SCO5140 – Cytokinin riboside 5'-monophosphate phosphoribohydrolase, Streptomyces coelicolor

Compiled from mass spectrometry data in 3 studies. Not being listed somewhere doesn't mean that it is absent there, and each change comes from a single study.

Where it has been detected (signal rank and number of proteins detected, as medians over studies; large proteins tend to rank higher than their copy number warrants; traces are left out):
cultured cells — rank 1200 of 1800 (1 study)

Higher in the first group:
41 h vs 29 h after inoculation (after vs before phosphate depletion) — mycelium of Streptomyces coelicolor M145 from batch fermentations — 4.2-fold (n=3)
65 h vs 33 h after inoculation (after vs before phosphate depletion) — mycelium of Streptomyces coelicolor M1152 from batch fermentations — 10-fold (n=3)

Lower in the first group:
atrA overexpression vs empty vector, both in scbA deletion strain, 27 h — Streptomyces coelicolor A3(2) scbA deletion strains grown on solid 79NG medium — 1.7-fold (n=3)